Iqgap3 (IQ motif containing GTPase activating protein 3), Mus musculus

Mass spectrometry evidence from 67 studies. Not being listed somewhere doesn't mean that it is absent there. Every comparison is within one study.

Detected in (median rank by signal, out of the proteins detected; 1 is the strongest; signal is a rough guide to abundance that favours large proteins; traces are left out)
• N9 microglia: #1000 of 6300 (1 study)
• ML-1 cells: #1200 of 7000 (1 study)
• NSC-34 cells: #1200 of 6300 (1 study)
• mIMCD-3 cells: #1200 of 4700 (1 study)
• bone marrow inflammatory monocytes: #1500 of 6700 (1 study)
• embryonic fibroblasts: #1600 of 6800 (7 studies, 580 to 3700)
• cortical astrocytes: #1800 of 6500 (1 study)
• hematopoietic progenitor cells: #2200 of 6600 (1 study)
• fibroblasts: #2400 of 6400 (2 studies, 1400 to 3400)
• CT26 cells: #1400 of 2100 (1 study)
• somites: #2900 of 7500 (1 study)
• anterior presomitic mesoderm: #2900 of 7500 (1 study)
• C2C12 cells: #2700 of 6100 (2 studies, 2400 to 3000)
• embryonic stem cells: #2600 of 5200 (9 studies, middle half 2500 to 2900)
• pancreatic cancer cells: #3100 of 7100 (1 study)
• blood progenitor cells: #3400 of 8300 (1 study)
• IMG microglial cells: #3400 of 7700 (2 studies, 2700 to 4000)
• posterior presomitic mesoderm: #3300 of 7400 (1 study)
• B cells: #3300 of 7100 (2 studies, 1400 to 5200)
• CD8+ T cells: #3500 of 7800 (2 studies, 2300 to 4600)
• spinal cord neural stem cells: #2900 of 5400 (1 study)
• kidney medullary cells: #2700 of 4200 (1 study)
• mini-oocytes: #3400 of 6000 (1 study)
• head: #3300 of 5800 (1 study)
• embryo: #3400 of 5700 (1 study)
• Ba/F3 cells: #3300 of 5300 (2 studies, 3200 to 3300)
• bEnd.3 cells: #3400 of 5600 (1 study)
• spinal cord stem cell cultures: #4200 of 7700 (1 study)
• Th2 cells: #4200 of 7200 (2 studies, 3500 to 4800)
• MH22a cells: #3900 of 6300 (1 study)
• LM3 cells: #4000 of 5800 (1 study)
• Th17 cells: #4100 of 6000 (1 study)
• MIN6 cells: #5100 of 8300 (1 study)
• hepatoma cells: #5600 of 8600 (1 study)
• BV-2 cells: #5600 of 8100 (1 study)

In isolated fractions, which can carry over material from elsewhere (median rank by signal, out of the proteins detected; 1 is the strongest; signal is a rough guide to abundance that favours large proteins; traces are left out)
• brain endothelial cells, extracellular vesicles: #130 of 4900 (1 study)
• B16-F10 cells, extracellular vesicles: #230 of 1500 (1 study)
• mesothelial cells, cytosol: #680 of 2600 (1 study)
• C2C12 cells, cytoplasm: #1900 of 6900 (1 study)

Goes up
• primary B cells from mouse lymph nodes; activated vs naive: quantified only in Activated control (n=3)
• CD8+ T cells from wild-type mice; CD3/CD28 stimulation for 48 h vs not stimulated, Foxk1 knockout: quantified only in KO 48 h (n=4)
• distal colon of mice; treated vs untreated: 1.6x (n=8)
• mouse E14Tg2a embryonic stem cells; 2iL to serum/LIF for 1 day vs 2iL: 1.7x (n=3)
• mouse kidney medullary (KM) cells; ethanol vs untreated, in wild-type cells: 1.7x (n=3)
• liver of mice; CDAHFD vs regular chow: quantified only in CDAHFD (n=6)
• oocyte-like cells (mini-oocytes) induced in culture from mouse embryonic stem cells vs fully grown oocytes collected from ovaries of mice; 4F mini-oocytes (day 21) vs in vivo fully grown oocytes: 1.8x (n=3)
• preosteoclasts derived from mouse bone marrow cells cultured with M-CSF; RANKL vs no RANKL, both with M-CSF and arginine: quantified only in RANKL + Arg (n=4)
• spleen of C57BL/6J mice; 4 weeks vs 1 week of age: 1.9x (n=10)

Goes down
• splenic CD23+ B cells from mice, purified and stimulated in vitro; TLR9 ligand added vs none, in wild-type B cells stimulated with anti-IgM and anti-CD40: 2x (n=4)
• splenic CD23+ B cells from mice, purified and stimulated in vitro; TLR9 ligand added vs none, in Rock1 knockout B cells stimulated with anti-IgM and anti-CD40: 2.2x (n=4)
• B cells purified from lymph nodes of adult C57BL/6 mice; anti-CD40 (40 h) vs naive: 1.9x (n=3)
• B cells purified from lymph nodes of adult C57BL/6 mice; anti-CD40 + IL-4 (40 h) vs naive: 1.7x (n=3)
• B cells purified from lymph nodes of adult C57BL/6 mice; anti-IgM + anti-CD40 (40 h) vs naive: 1.7x (n=3)
• B cells purified from lymph nodes of adult C57BL/6 mice; anti-IgM + anti-CD40 + IL-4 (40 h) vs naive: 1.9x (n=3)
• B cells purified from lymph nodes of adult C57BL/6 mice; anti-IgM + IL-4 (40 h) vs naive: 1.8x (n=3)
• cultured mouse cells with mutant ZNG1 vs cultured mouse cells with wild-type ZNG1; ZNG1 mutant vs wild type, both with Beng50: quantified only in WT Beng50 (n=4)
• mouse E14Tg2a embryonic stem cells; CHIR99021 only (PD0325901 withdrawn) for 1 day vs 2iL: 1.7x (n=3)
• mouse E14Tg2a embryonic stem cells; CHIR99021 only (PD0325901 withdrawn) for 3 days vs 2iL: 2.2x (n=3)
• mouse EPP2 pancreatic cancer cells with doxycycline-induced Cas9; 50 nM rapamycin (40 h) vs DMSO in Elp3 knockout cells: 1.5x (n=5)
• cultured primary mouse mast cells; IL-4 and IL-33 vs untreated: 2x (n=4)
• mouse MBEC4 brain microvascular endothelial cells; low arginine vs normal arginine medium, both with GCN2iB: 1.5x (n=3)
• mouse NIH/3T3 fibroblasts; cycloheximide vs control: 1.6x (n=4)
• RAW264.7-Dox-Cas9 mouse macrophage cells with Cas9 induced by doxycycline; LPS vs untreated, in ROSA control knockout cells: 1.6x (n=3)

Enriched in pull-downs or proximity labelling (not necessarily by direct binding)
• biotinylated proteins captured from hippocampal CA1 pyramidal neurons of mice; PSD95 intrabody-TurboID vs control TurboID, wild-type mice, 1 month: quantified only in WT 1m PSD95 (n=4)
• biotinylated proteins captured from hippocampal CA1 pyramidal neurons of mice; PSD95 intrabody-TurboID vs control TurboID: 9.3x (n=4)
• biotinylated proteins captured from hippocampal CA1 pyramidal neurons of mice; Homer1 intrabody-TurboID vs control TurboID: 8.2x (n=4)
• anti-FLAG pull-downs from conditionally immortalized mouse podocytes (hsMPs) expressing 3XFLAG-tagged protein; 3XFLAG-YAP pull-down vs 3XFLAG-Ruby pull-down: quantified only in YAP bait (n=5)
• anti-FLAG pull-downs from conditionally immortalized mouse podocytes (hsMPs) expressing 3XFLAG-tagged protein; 3XFLAG-TAZ pull-down vs 3XFLAG-Ruby pull-down: quantified only in TAZ bait (n=5)